PG 32:0

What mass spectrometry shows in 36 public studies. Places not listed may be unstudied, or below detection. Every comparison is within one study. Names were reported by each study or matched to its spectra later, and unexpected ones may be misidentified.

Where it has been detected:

- blood plasma (Homo sapiens) [3 studies]
- retina (Mus musculus) [3 studies]
- sciatic nerve (Mus musculus) [3 studies]
- kidney (Mus musculus) [2 studies]
- skeletal muscle (Mus musculus) [2 studies]
- eggs (Aedes albopictus) [1 study]
- leaf (Arabidopsis thaliana) [1 study]
- root (Arabidopsis thaliana) [1 study]
- Huh7 cells (Homo sapiens) [1 study]
- Huh-7 Lok cells (Homo sapiens) [1 study]
- GSC 8-11 cells (Homo sapiens) [1 study]
- pancreatic cyst fluid (Homo sapiens) [1 study]
- skeletal muscle (Homo sapiens) [1 study]
- muscle (Homo sapiens) [1 study]
- K562 cells (Homo sapiens) [1 study]
- BT-549 cells (Homo sapiens) [1 study]
- hepatocytes (Homo sapiens) [1 study]
- umbilical cord blood plasma (Homo sapiens) [1 study]
- cord blood plasma (Homo sapiens) [1 study]
- HEK293T cells (Homo sapiens) [1 study]
- brown adipose tissue (Mus musculus) [1 study]
- blood plasma (Mus musculus) [1 study]
- liver (Mus musculus) [1 study]
- dorsal root ganglion (Mus musculus) [1 study]
- RAW264.7 cells (Mus musculus) [1 study]
- entorhinal cortex (Mus musculus) [1 study]
- primary visual cortex (Mus musculus) [1 study]
- lung airways (Mus musculus) [1 study]
- CH12 cells (Mus musculus) [1 study]
- heart (Mus musculus) [1 study]
- Neuro2A cells (Mus musculus) [1 study]
- distal colon (Rattus norvegicus) [1 study]
- colon (Rattus norvegicus) [1 study]
- intestinal neoplasm (Rattus norvegicus) [1 study]
- cultured cells (Sinorhizobium meliloti) [1 study]
- cultured cells (Streptococcus pyogenes) [1 study]
- cultured cells (Trypanosoma brucei brucei) [1 study]

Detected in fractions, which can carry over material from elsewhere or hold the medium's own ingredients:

- RAW264.7 cells, dense microsomes (Mus musculus) [1 study]
- RAW264.7 cells, mitochondria (Mus musculus) [1 study]
- RAW264.7 cells, plasma membrane (Mus musculus) [1 study]
- gastrocnemius muscle, mitochondria (Rattus norvegicus) [1 study]

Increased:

- TFG knockout vs wild type — CH12 mouse B lymphoma cells — 2.5× (n=7)
- desaturase inhibitor (24 h) vs untreated — human HepG2 cells — 1.9× (n=3)
- KLA (24 h) vs vehicle — RAW 264.7 mouse macrophage cells — 3.3× (n=3)
- high-fat diet vs control diet, at 16 weeks — sciatic nerve of male C57BL/6 mice — 1.9× (n=10)
- high-fat diet vs control diet, at 24 weeks — sciatic nerve of male C57BL/6 mice — 2.4× (n=9)

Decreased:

- ACSL1 siRNA vs non-targeting siRNA, both with vehicle — human BT-549 breast cancer cells — 1.7× (n=3)
- MMV688279 (0.5 µM, 5 h) vs DMSO — cultured bloodstream-form Trypanosoma brucei brucei strain 427 cells — 1.9× (n=4)
- MMV689028 (0.5 µM, 5 h) vs DMSO — cultured bloodstream-form Trypanosoma brucei brucei strain 427 cells — 2.2× (n=4)
- MMV689029 (0.5 µM, 5 h) vs DMSO — cultured bloodstream-form Trypanosoma brucei brucei strain 427 cells — 2.2× (n=4)
- 1000 nM methotrexate (24 h) vs vehicle — human K562 cells — 3.6× (n=10)
- db/db diabetic vs db/m control — kidney of mice — 2.1× (n=5)